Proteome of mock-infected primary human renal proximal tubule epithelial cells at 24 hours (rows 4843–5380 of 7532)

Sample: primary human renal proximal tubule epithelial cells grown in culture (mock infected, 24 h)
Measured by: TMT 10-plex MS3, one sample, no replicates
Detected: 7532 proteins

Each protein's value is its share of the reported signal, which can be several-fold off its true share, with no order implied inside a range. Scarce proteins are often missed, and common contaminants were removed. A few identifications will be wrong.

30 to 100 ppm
gene,description
AAGAB,Alpha- and gamma-adaptin-binding protein p34
ABCB4,Phosphatidylcholine translocator ABCB4
ABL1,Tyrosine-protein kinase ABL1
ABRACL,Costars family protein ABRACL
ABRAXAS1,BRCA1-A complex subunit Abraxas 1
ACAD8,"Isobutyryl-CoA dehydrogenase, mitochondrial"
ACOT13,Acyl-coenzyme A thioesterase 13
ACP2,Lysosomal acid phosphatase
ACSF3,"Malonate--CoA ligase ACSF3, mitochondrial"
ACSS3,"Acyl-CoA synthetase short-chain family member 3, mitochondrial"
ADGRG1,Adhesion G-protein coupled receptor G1
ADNP2,Activity-dependent neuroprotector homeobox protein 2
ADPGK,ADP-dependent glucokinase
AGO4,Protein argonaute-4
AIF1L,Allograft inflammatory factor 1-like
AKR1C1,Aldo-keto reductase family 1 member C1
ALG1,Chitobiosyldiphosphodolichol beta-mannosyltransferase
ALKBH8,tRNA (carboxymethyluridine(34)-5-O)-methyltransferase ALKBH8
ALMS1,Centrosome-associated protein ALMS1
ANKMY2,Ankyrin repeat and MYND domain-containing protein 2
ANKRD52,Serine/threonine-protein phosphatase 6 regulatory ankyrin repeat subunit C
AP1M2,AP-1 complex subunit mu-2
AP2S1,AP-2 complex subunit sigma
AP4M1,AP-4 complex subunit mu-1
APBB2,Amyloid beta precursor protein binding family B member 2
APOBEC3C,DNA dC->dU-editing enzyme APOBEC-3C
APTX,Aprataxin
ARHGAP6,Rho GTPase-activating protein 6
ARHGEF40,Rho guanine nucleotide exchange factor 40
ARID5B,AT-rich interactive domain-containing protein 5B
ARL8B,ADP-ribosylation factor-like protein 8B
ARMCX1,Armadillo repeat-containing X-linked protein 1
ARMH3,Armadillo-like helical domain-containing protein 3
ARRDC1,Arrestin domain-containing protein 1
ARSA,Arylsulfatase A
ASB1,Ankyrin repeat and SOCS box protein 1
ATF2,Cyclic AMP-dependent transcription factor ATF-2
ATF6,Cyclic AMP-dependent transcription factor ATF-6 alpha
ATG13,Autophagy-related protein 13
ATN1,Atrophin-1
ATP13A2,Polyamine-transporting ATPase 13A2
ATP5MJ,"ATP synthase F(0) complex subunit j, mitochondrial"
ATP6V1F,V-type proton ATPase subunit F
AXIN1,Axin-1
BACC1,BPTF-associated chromatin complex component 1
BACH1,Transcription regulator protein BACH1
BAG1,BAG family molecular chaperone regulator 1
BARD1,BRCA1-associated RING domain protein 1
BAX,Apoptosis regulator BAX
BCAR3,Breast cancer anti-estrogen resistance protein 3
BCORL1,BCL-6 corepressor-like protein 1
BLM,RecQ-like DNA helicase BLM
BLTP3B,Bridge-like lipid transfer protein family member 3B
BNC1,Zinc finger protein basonuclin-1
BRPF1,Peregrin
BTBD1,BTB/POZ domain-containing protein 1
C11orf68,UPF0696 protein C11orf68
C1orf198,Uncharacterized protein C1orf198
C2orf76,UPF0538 protein C2orf76
C8orf76,Uncharacterized protein C8orf76
C9orf78,Splicing factor C9orf78
CADPS,Calcium-dependent secretion activator 1
CAMLG,Guided entry of tail-anchored proteins factor CAMLG
CARD10,Caspase recruitment domain-containing protein 10
CASP1,Caspase-1
CCM2,Cerebral cavernous malformations 2 protein
CCNT2,Cyclin-T2
CD276,CD276 antigen
CD58,Lymphocyte function-associated antigen 3
CD63,CD63 antigen
CD9,CD9 antigen
CDC26,Anaphase-promoting complex subunit CDC26
CDC42EP1,Cdc42 effector protein 1
CDC42EP4,Cdc42 effector protein 4
CDCA2,Cell division cycle-associated protein 2
CDK4,Cyclin-dependent kinase 4
CDK5RAP1,Mitochondrial tRNA methylthiotransferase CDK5RAP1
CDK9,Cyclin-dependent kinase 9
CENPC,Centromere protein C
CEP104,Centrosomal protein of 104 kDa
CEP152,Centrosomal protein of 152 kDa
CEP290,Centrosomal protein of 290 kDa
CES2,Cocaine esterase
CETN3,Centrin-3
CHCHD4,Mitochondrial intermembrane space import and assembly protein 40
CHMP2B,Charged multivesicular body protein 2b
CHMP3,Charged multivesicular body protein 3
CHPF2,Chondroitin sulfate glucuronyltransferase
CHSY1,Chondroitin sulfate synthase 1
CIR1,Corepressor interacting with RBPJ 1
CISD2,CDGSH iron-sulfur domain-containing protein 2
CLK1,Dual specificity protein kinase CLK1
CNOT11,CCR4-NOT transcription complex subunit 11
COA6,Cytochrome c oxidase assembly factor 6 homolog
COG8,Conserved oligomeric Golgi complex subunit 8
COL4A1,Collagen alpha-1(IV) chain
COMMD4,COMM domain-containing protein 4
COMMD7,COMM domain-containing protein 7
COPS7B,COP9 signalosome complex subunit 7b
COQ6,"Ubiquinone biosynthesis monooxygenase COQ6, mitochondrial"
CORO1A,Coronin-1A
CORO2A,Coronin-2A
CPQ,Carboxypeptidase Q
CPSF4,Cleavage and polyadenylation specificity factor subunit 4
CTTNBP2,Cortactin-binding protein 2
CUL7,Cullin-7
CUL9,Cullin-9
CXXC1,CXXC-type zinc finger protein 1
CYB5A,Cytochrome b5
CYBA,Cytochrome b-245 light chain
CYP20A1,Cytochrome P450 20A1
D2HGDH,"D-2-hydroxyglutarate dehydrogenase, mitochondrial"
DAD1,Dolichyl-diphosphooligosaccharide--protein glycosyltransferase subunit DAD1
DCN,Decorin
DCP2,m7GpppN-mRNA hydrolase
DCUN1D5,DCN1-like protein 5
DDX51,ATP-dependent RNA helicase DDX51
DDX59,Probable ATP-dependent RNA helicase DDX59
DDX60L,Probable ATP-dependent RNA helicase DDX60-like
DENND2B,DENN domain-containing protein 2B
DENND2D,DENN domain-containing protein 2D
DENND6A,Protein DENND6A
DHRS1,Dehydrogenase/reductase SDR family member 1
DHRS7B,Dehydrogenase/reductase SDR family member 7B
DHRS9,Dehydrogenase/reductase SDR family member 9
DISP1,Protein dispatched homolog 1
DNAJC19,Mitochondrial import inner membrane translocase subunit TIM14
DOCK8,Dedicator of cytokinesis protein 8
DOHH,Deoxyhypusine hydroxylase
DPH5,Diphthine methyl ester synthase
DPP8,Dipeptidyl peptidase 8
DPYD,Dihydropyrimidine dehydrogenase [NADP(+)]
DTWD1,tRNA-uridine aminocarboxypropyltransferase 1
DUSP11,RNA/RNP complex-1-interacting phosphatase
DYM,Dymeclin
DYNLT2B,Dynein light chain Tctex-type protein 2B
EDEM3,ER degradation-enhancing alpha-mannosidase-like protein 3
EEIG1,Early estrogen-induced gene 1 protein
EFCAB7,EF-hand calcium-binding domain-containing protein 7
EFHD1,EF-hand domain-containing protein D1
EFNB1,Ephrin-B1
EFNB2,Ephrin-B2
EI24,Etoposide-induced protein 2.4 homolog
ELAC1,Zinc phosphodiesterase ELAC protein 1
ELOB,Elongin-B
EMSY,BRCA2-interacting transcriptional repressor EMSY
ENTPD5,Nucleoside diphosphate phosphatase ENTPD5
EPB41L4A,Band 4.1-like protein 4A
EPB41L4B,Band 4.1-like protein 4B
EPHX2,Bifunctional epoxide hydrolase 2
ERI1,3'-5' exoribonuclease 1
ERICH5,Glutamate-rich protein 5
ERLEC1,Endoplasmic reticulum lectin 1
EXOC6,Exocyst complex component 6
EXOG,"Nuclease EXOG, mitochondrial"
EXOSC5,Exosome complex component RRP46
EXOSC6,Exosome complex component MTR3
EXOSC9,Exosome complex component RRP45
EXTL3,Exostosin-like 3
EZH2,Histone-lysine N-methyltransferase EZH2
FAIM,Fas apoptotic inhibitory molecule 1
FAM169A,Soluble lamin-associated protein of 75 kDa
FAM83F,Protein FAM83F
FARS2,"Phenylalanine--tRNA ligase, mitochondrial"
FAU,Ubiquitin-like protein FUBI
FBXL18,F-box/LRR-repeat protein 18
FBXO9,F-box only protein 9
FBXW11,F-box/WD repeat-containing protein 11
FERRY3,Ferry endosomal RAB5 effector complex subunit 3
FEZ2,Fasciculation and elongation protein zeta-2
FGD1,"FYVE, RhoGEF and PH domain-containing protein 1"
FGF2,Fibroblast growth factor 2
FHIT,Bis(5'-adenosyl)-triphosphatase
FIS1,Mitochondrial fission 1 protein
FKBPL,FK506-binding protein-like
FUT8,"Alpha-(1,6)-fucosyltransferase"
GABPA,GA-binding protein alpha chain
GALNT12,Polypeptide N-acetylgalactosaminyltransferase 12
GAMT,Guanidinoacetate N-methyltransferase
GBP6,Guanylate-binding protein 6
GEMIN8,Gem-associated protein 8
GET4,Golgi to ER traffic protein 4 homolog
GGPS1,Geranylgeranyl pyrophosphate synthase
GINS4,DNA replication complex GINS protein SLD5
GLA,Alpha-galactosidase A
GLIPR1,Glioma pathogenesis-related protein 1
GNAI1,Guanine nucleotide-binding protein G(i) subunit alpha-1
GON7,EKC/KEOPS complex subunit GON7
GORAB,RAB6-interacting golgin
GPAT4,Glycerol-3-phosphate acyltransferase 4
GRHL2,Grainyhead-like protein 2 homolog
GSPT2,Eukaryotic peptide chain release factor GTP-binding subunit ERF3B
GTF2B,Transcription initiation factor IIB
GTPBP2,GTP-binding protein 2
GTPBP6,Putative GTP-binding protein 6
H1-10,Histone H1.10
HAUS2,HAUS augmin-like complex subunit 2
HAVCR1,Hepatitis A virus cellular receptor 1
HCCS,Holocytochrome c-type synthase
HDAC3,Histone deacetylase 3
HDAC6,Histone deacetylase 6
HEATR5A,HEAT repeat-containing protein 5A
HEBP2,Heme-binding protein 2
HECTD4,Probable E3 ubiquitin-protein ligase HECTD4
HINT2,Adenosine 5'-monophosphoramidase HINT2
HIRIP3,HIRA-interacting protein 3
HIVEP2,Transcription factor HIVEP2
HMGCR,3-hydroxy-3-methylglutaryl-coenzyme A reductase
HNF1B,Hepatocyte nuclear factor 1-beta
HPF1,Histone PARylation factor 1
HS1BP3,HCLS1-binding protein 3
HSCB,Iron-sulfur cluster co-chaperone protein HscB
HSF1,Heat shock factor protein 1
HSPBP1,Hsp70-binding protein 1
IAH1,Isoamyl acetate-hydrolyzing esterase 1 homolog
IFT52,Intraflagellar transport protein 52 homolog
IGFBP5,Insulin-like growth factor-binding protein 5
IL1RAP,Interleukin-1 receptor accessory protein
IL4I1,L-amino-acid oxidase
INPP4A,Inositol polyphosphate-4-phosphatase type I A
INPP5F,Phosphatidylinositide phosphatase SAC2
INPP5K,Inositol polyphosphate 5-phosphatase K
INTS10,Integrator complex subunit 10
IQSEC2,IQ motif and SEC7 domain-containing protein 2
ISG20L2,Interferon-stimulated 20 kDa exonuclease-like 2
ITGB8,Integrin beta-8
ITPKA,Inositol-trisphosphate 3-kinase A
ITPKC,Inositol-trisphosphate 3-kinase C
KCTD12,BTB/POZ domain-containing protein KCTD12
KDM5D,Lysine-specific demethylase 5D
KIAA1143,Uncharacterized protein KIAA1143
KIAA1191,Putative monooxygenase p33MONOX
KIF22,Kinesin-like protein KIF22
KIF3C,Kinesin-like protein KIF3C
KIN,DNA/RNA-binding protein KIN17
KMT5A,N-lysine methyltransferase KMT5A
L2HGDH,"L-2-hydroxyglutarate dehydrogenase, mitochondrial"
LAMA2,Laminin subunit alpha-2
LARP1B,La-related protein 1B
LLPH,Protein LLP homolog
LMBRD2,G-protein coupled receptor-associated protein LMBRD2
LNPK,Endoplasmic reticulum junction formation protein lunapark
LRRK2,Leucine-rich repeat serine/threonine-protein kinase 2
LSM14A,Protein LSM14 homolog A
LSM2,U6 snRNA-associated Sm-like protein LSm2
LSM4,U6 snRNA-associated Sm-like protein LSm4
LSM6,U6 snRNA-associated Sm-like protein LSm6
LSM7,U6 snRNA-associated Sm-like protein LSm7
LYRM1,LYR motif-containing protein 1
LYST,Lysosomal-trafficking regulator
LZTS2,Leucine zipper putative tumor suppressor 2
MAK16,Protein MAK16 homolog
MANBA,Beta-mannosidase
MAP1A,Microtubule-associated protein 1A
MAP2K7,Dual specificity mitogen-activated protein kinase kinase 7
MAP9,Microtubule-associated protein 9
MAPRE3,Microtubule-associated protein RP/EB family member 3
MAZ,Myc-associated zinc finger protein
MB21D2,Nucleotidyltransferase MB21D2
MBD1,Methyl-CpG-binding domain protein 1
MBD4,Methyl-CpG-binding domain protein 4
MCRS1,Microspherule protein 1
MED25,Mediator of RNA polymerase II transcription subunit 25
MED31,Mediator of RNA polymerase II transcription subunit 31
METTL13,eEF1A lysine and N-terminal methyltransferase
MFSD4B,Sodium-dependent glucose transporter 1
MITF,Microphthalmia-associated transcription factor
MLLT1,Protein ENL
MLLT11,Protein AF1q
MLXIP,MLX-interacting protein
MMTAG2,Multiple myeloma tumor-associated protein 2
MNAT1,CDK-activating kinase assembly factor MAT1
MORC4,MORC family CW-type zinc finger protein 4
MORF4L2,Mortality factor 4-like protein 2
MRPL12,Large ribosomal subunit protein bL12m
MRPL16,Large ribosomal subunit protein uL16m
MRPL32,Large ribosomal subunit protein bL32m
MRPL35,Large ribosomal subunit protein bL35m
MRPL4,Large ribosomal subunit protein uL4m
MRPL55,Large ribosomal subunit protein mL55
MRPS16,Small ribosomal subunit protein bS16m
MRPS25,Small ribosomal subunit protein mS25
MT-ND1,NADH-ubiquinone oxidoreductase chain 1
MTCL3,Microtubule cross-linking factor 3
MTFMT,"Methionyl-tRNA formyltransferase, mitochondrial"
MTMR2,"Phosphatidylinositol-3,5-bisphosphate 3-phosphatase MTMR2"
MTRFR,Mitochondrial translation release factor in rescue
MTSS2,Protein MTSS 2
MVB12A,Multivesicular body subunit 12A
NAA30,N-alpha-acetyltransferase 30
NABP2,SOSS complex subunit B1
NACC2,Nucleus accumbens-associated protein 2
NADSYN1,Glutamine-dependent NAD(+) synthetase
NCAPG2,Condensin-2 complex subunit G2
NCOA6,Nuclear receptor coactivator 6
NDEL1,Nuclear distribution protein nudE-like 1
NDUFA2,NADH dehydrogenase [ubiquinone] 1 alpha subcomplex subunit 2
NDUFAF4,NADH dehydrogenase [ubiquinone] 1 alpha subcomplex assembly factor 4
NDUFS6,"NADH dehydrogenase [ubiquinone] iron-sulfur protein 6, mitochondrial"
NEPRO,Nucleolus and neural progenitor protein
NFAT5,Nuclear factor of activated T-cells 5
NFIA,Nuclear factor 1 A-type
NFIC,Nuclear factor 1 C-type
NFYC,Nuclear transcription factor Y subunit gamma
NID1,Nidogen-1
NIN,Ninein
NME7,Nucleoside diphosphate kinase homolog 7
NOL7,U3 small nucleolar RNA-associated protein NOL7
NOP10,H/ACA ribonucleoprotein complex subunit 3
NR3C1,Glucocorticoid receptor
NRBP2,Nuclear receptor-binding protein 2
NRDE2,Nuclear exosome regulator NRDE2
NSMCE4A,Non-structural maintenance of chromosomes element 4 homolog A
NSUN6,tRNA (cytosine(72)-C(5))-methyltransferase NSUN6
NTMT1,N-terminal Xaa-Pro-Lys N-methyltransferase 1
NUDT4,Diphosphoinositol polyphosphate phosphohydrolase 2
NUFIP1,FMR1-interacting protein NUFIP1
OBSL1,Obscurin-like protein 1
ORC1,Origin recognition complex subunit 1
OSMR,Oncostatin-M-specific receptor subunit beta
OTUD6B,Deubiquitinase OTUD6B
OXSM,"3-oxoacyl-[acyl-carrier-protein] synthase, mitochondrial"
P4HTM,Transmembrane prolyl 4-hydroxylase
PABIR2,PABIR family member 2
PAG1,Phosphoprotein associated with glycosphingolipid-enriched microdomains 1
PAN3,PAN2-PAN3 deadenylation complex subunit PAN3
PARD6G,Partitioning defective 6 homolog gamma
PBLD,Phenazine biosynthesis-like domain-containing protein
PEAK1,Inactive tyrosine-protein kinase PEAK1
PHAF1,Phagosome assembly factor 1
PHF5A,PHD finger-like domain-containing protein 5A
PHRF1,PHD and RING finger domain-containing protein 1
PHYKPL,5-phosphohydroxy-L-lysine phospho-lyase
PIBF1,Progesterone-induced-blocking factor 1
PICK1,PRKCA-binding protein
PIEZO1,Piezo-type mechanosensitive ion channel component 1
PIGG,"GPI ethanolamine phosphate transferase 2, catalytic subunit"
PIGO,"GPI ethanolamine phosphate transferase 3, catalytic subunit"
PIK3CA,"Phosphatidylinositol 4,5-bisphosphate 3-kinase catalytic subunit alpha isoform"
PKD2,Polycystin-2
PLA2G4B,Cytosolic phospholipase A2 beta
PLBD1,Phospholipase B-like 1
PLCH2,"1-phosphatidylinositol 4,5-bisphosphate phosphodiesterase eta-2"
PLD3,5'-3' exonuclease PLD3
PLGRKT,Plasminogen receptor (KT)
PMF1-BGLAP,HCG2044777
POLE3,DNA polymerase epsilon subunit 3
POLG,DNA polymerase subunit gamma-1
POLR2E,"DNA-directed RNA polymerases I, II, and III subunit RPABC1"
POLR3F,DNA-directed RNA polymerase III subunit RPC6
POMP,Proteasome maturation protein
PPIC,Peptidyl-prolyl cis-trans isomerase C
PPIL3,Peptidyl-prolyl cis-trans isomerase-like 3
PPP1CA,Serine/threonine-protein phosphatase PP1-alpha catalytic subunit
PPP1R2,Protein phosphatase inhibitor 2
PPP4C,Serine/threonine-protein phosphatase 4 catalytic subunit
PRKCZ,Protein kinase C zeta type
PRKD2,Serine/threonine-protein kinase D2
PRPF38A,Pre-mRNA-splicing factor 38A
PRR5-ARHGAP8,PRR5-ARHGAP8 readthrough
PRSS23,Serine protease 23
PRTFDC1,Phosphoribosyltransferase domain-containing protein 1
PTGS1,Prostaglandin G/H synthase 1
PTPRA,Receptor-type tyrosine-protein phosphatase
PTS,6-pyruvoyl tetrahydrobiopterin synthase
PXK,PX domain-containing protein kinase-like protein
PYCARD,Apoptosis-associated speck-like protein containing a CARD
PYCR3,Pyrroline-5-carboxylate reductase 3
PYGO2,Pygopus homolog 2
QSOX1,Sulfhydryl oxidase 1
RAB23,Ras-related protein Rab-23
RAB27B,Ras-related protein Rab-27B
RAB3C,Ras-related protein Rab-3C
RAB4B,Ras-related protein Rab-4B
RAP2C,Ras-related protein Rap-2c
RAVER2,Ribonucleoprotein PTB-binding 2
RBL2,Retinoblastoma-like protein 2
RBM15B,Putative RNA-binding protein 15B
RBMX2,"RNA-binding motif protein, X-linked 2"
RBPJ,Recombining binding protein suppressor of hairless
REEP4,Receptor expression-enhancing protein 4
RER1,Protein RER1
RFK,Riboflavin kinase
RGS19,Regulator of G-protein signaling 19
RIOK1,Serine/threonine-protein kinase RIO1
RLIG1,RNA ligase 1
RMC1,Regulator of MON1-CCZ1 complex
RMND5A,E3 ubiquitin-protein transferase RMND5A
RNASEH2A,Ribonuclease H2 subunit A
RNF146,E3 ubiquitin-protein ligase RNF146
RPP40,Ribonuclease P protein subunit p40
RPRD1B,Regulation of nuclear pre-mRNA domain-containing protein 1B
RPS19BP1,Active regulator of SIRT1
RPUSD2,Pseudouridylate synthase RPUSD2
RRAGC,Ras-related GTP-binding protein C
RRM2B,Ribonucleoside-diphosphate reductase subunit M2 B
RSPRY1,RING finger and SPRY domain-containing protein 1
RTN4IP1,"NAD(P)H oxidoreductase RTN4IP1, mitochondrial"
SALL1,Sal-like protein 1
SAMD1,Sterile alpha motif domain-containing protein 1
SARAF,Store-operated calcium entry-associated regulatory factor
SCAMP4,Secretory carrier-associated membrane protein 4
SCAPER,S phase cyclin A-associated protein in the endoplasmic reticulum
SCRN2,Secernin-2
SDE2,Splicing regulator SDE2
SDF2L1,Stromal cell-derived factor 2-like protein 1
SDHC,"Succinate dehydrogenase cytochrome b560 subunit, mitochondrial"
SDK1,Protein sidekick-1
SELENOF,Selenoprotein F
SELENOH,Selenoprotein H
SEPSECS,O-phosphoseryl-tRNA(Sec) selenium transferase
SERPINB7,Serpin B7
SGTB,Small glutamine-rich tetratricopeptide repeat-containing protein beta
SH3BGRL,Adapter SH3BGRL
SHARPIN,Sharpin
SHROOM4,Protein Shroom4
SIPA1L2,Signal-induced proliferation-associated 1-like protein 2
SIRT2,NAD-dependent protein deacetylase sirtuin-2
SKA2,Spindle and kinetochore-associated protein 2
SLC12A6,Solute carrier family 12 member 6
SLC12A8,Solute carrier family 12 member 8
SLC16A7,Monocarboxylate transporter 2
SLC1A5,Neutral amino acid transporter B(0)
SLC25A11,Mitochondrial 2-oxoglutarate/malate carrier protein
SLC25A15,Mitochondrial ornithine transporter 1
SLC25A19,Mitochondrial thiamine pyrophosphate carrier
SLC25A4,ADP/ATP translocase 1
SLC35F6,Solute carrier family 35 member F6
SLC67A1,Solute carrier family 67 member A1
SLC6A6,Sodium- and chloride-dependent taurine transporter
SLC9A1,Sodium/hydrogen exchanger 1
SMAD3,Mothers against decapentaplegic homolog 3
SMAD9,Mothers against decapentaplegic homolog 9
SMAP1,Stromal membrane-associated protein 1
SMARCB1,SWI/SNF-related matrix-associated actin-dependent regulator of chromatin subfamily B member 1
SMG5,Nonsense-mediated mRNA decay factor SMG5
SMG7,Nonsense-mediated mRNA decay factor SMG7
SMN1,Survival motor neuron protein
SMPD1,Sphingomyelin phosphodiesterase
SMYD5,Protein-lysine N-trimethyltransferase SMYD5
SNIP1,Smad nuclear-interacting protein 1
SNRPC,U1 small nuclear ribonucleoprotein C
SNX15,Sorting nexin-15
SNX18,Sorting nexin-18
SOS1,Son of sevenless homolog 1
SOS2,Son of sevenless homolog 2
SP110,Sp110 nuclear body protein
SP140L,Nuclear body protein SP140-like protein
SPIRE1,Protein spire homolog 1
SRA1,Steroid receptor RNA activator 1
SRC,Proto-oncogene tyrosine-protein kinase Src
SRGAP3,SLIT-ROBO Rho GTPase-activating protein 3
SRSF8,Serine/arginine-rich splicing factor 8
SSNA1,Microtubule nucleation factor SSNA1
SSU72,RNA polymerase II subunit A C-terminal domain phosphatase SSU72
STARD3NL,STARD3 N-terminal-like protein
STEAP3,Metalloreductase STEAP3
STK11,Serine/threonine-protein kinase STK11
STK11IP,Serine/threonine-protein kinase 11-interacting protein
STK17A,Serine/threonine-protein kinase 17A
STX16-NPEPL1,Syntaxin-16
SULT1C4,Sulfotransferase 1C4
SYNM,Synemin
SYTL2,Synaptotagmin-like protein 2
TACO1,Translational activator of cytochrome c oxidase 1
TAF1,Transcription initiation factor TFIID subunit 1
TAF4,Transcription initiation factor TFIID subunit 4
TAF6L,TAF6-like RNA polymerase II p300/CBP-associated factor-associated factor 65 kDa subunit 6L
TBC1D20,TBC1 domain family member 20
TBC1D7,TBC1 domain family member 7
TDRKH,Tudor and KH domain-containing protein
TECPR2,Tectonin beta-propeller repeat-containing protein 2
TENT2,Poly(A) RNA polymerase GLD2
TEX264,Testis-expressed protein 264
THNSL1,Threonine synthase-like 1
THOC6,THO complex subunit 6
TIMM9,Mitochondrial import inner membrane translocase subunit Tim9
TLK2,Serine/threonine-protein kinase tousled-like 2
TMED8,Protein TMED8
TMEM87B,Transmembrane protein 87B
TMT1A,Thiol S-methyltransferase TMT1A
TMT1B,Thiol S-methyltransferase TMT1B
TMX4,Thioredoxin-related transmembrane protein 4
TNS2,Tensin-2
TNS4,Tensin-4
TOLLIP,Toll-interacting protein
TOMM22,Mitochondrial import receptor subunit TOM22 homolog
TP53RK,EKC/KEOPS complex subunit TP53RK
TPM4,Tropomyosin alpha-4 chain
TPRN,Taperin
TRADD,Tumor necrosis factor receptor type 1-associated DEATH domain protein
TRAPPC14,Trafficking protein particle complex subunit 14
TRMU,Mitochondrial tRNA-specific 2-thiouridylase 1
TRO,Trophinin
TSC2,Tuberin
TSPAN9,Tetraspanin-9
TTC28,Tetratricopeptide repeat protein 28
TUBGCP5,Gamma-tubulin complex component 5
TUSC3,Dolichyl-diphosphooligosaccharide--protein glycosyltransferase subunit TUSC3
TYRO3,Tyrosine-protein kinase receptor TYRO3
TYW3,tRNA wybutosine-synthesizing protein 3 homolog
TYW5,tRNA wybutosine-synthesizing protein 5
UBAC1,Ubiquitin-associated domain-containing protein 1
UBE2C,Ubiquitin-conjugating enzyme E2 C
UBE2D3,Ubiquitin-conjugating enzyme E2 D3
UBE2F,NEDD8-conjugating enzyme UBE2F
UGCG,Ceramide glucosyltransferase
ULK1,Serine/threonine-protein kinase ULK1
UPF3A,Regulator of nonsense transcripts 3A
UQCRH,"Cytochrome b-c1 complex subunit 6, mitochondrial"
USF2,Upstream stimulatory factor 2
USP1,Ubiquitin carboxyl-terminal hydrolase 1
USP33,Ubiquitin carboxyl-terminal hydrolase 33
USP40,Ubiquitin carboxyl-terminal hydrolase 40
VHL,von Hippel-Lindau disease tumor suppressor
VPS26C,Vacuolar protein sorting-associated protein 26C
VPS37C,Vacuolar protein sorting-associated protein 37C
VTI1A,Vesicle transport through interaction with t-SNAREs homolog 1A
WARS2,"Tryptophan--tRNA ligase, mitochondrial"
WBP2,WW domain-binding protein 2
WBP4,WW domain-binding protein 4
WDR13,WD repeat-containing protein 13
WDR41,WD repeat-containing protein 41
WDR45B,WD repeat domain phosphoinositide-interacting protein 3
WDR6,tRNA (34-2'-O)-methyltransferase regulator WDR6
WDSUB1,"WD repeat, SAM and U-box domain-containing protein 1"
YIPF3,Protein YIPF3
YRDC,Threonylcarbamoyl-AMP synthase
ZC3HAV1L,Zinc finger CCCH-type antiviral protein 1-like
ZDHHC20,Palmitoyltransferase ZDHHC20
ZFP91,E3 ubiquitin-protein ligase ZFP91
ZFYVE9,Zinc finger FYVE domain-containing protein 9
ZGPAT,Zinc finger CCCH-type with G patch domain-containing protein
ZMAT2,Zinc finger matrin-type protein 2
ZMYM1,Zinc finger MYM-type protein 1
ZNF106,Zinc finger protein 106
ZNHIT3,Zinc finger HIT domain-containing protein 3
ZSWIM8,Zinc finger SWIM domain-containing protein 8